# Toxoplasma gondii Uncharacterized protein (TGGT1_293740) [S7UIQ1]

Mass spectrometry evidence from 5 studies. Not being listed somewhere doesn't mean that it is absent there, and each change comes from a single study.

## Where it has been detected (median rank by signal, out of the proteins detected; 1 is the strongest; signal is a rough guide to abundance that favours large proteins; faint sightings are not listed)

cultured cells  #1100 of 2600 (1 study)
tachyzoites  #1800 of 4400 (3 studies, 1300 to 2200)

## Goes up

cultured human cells | Toxoplasma gondii infection vs uninfected | quantified only in infected (n=6)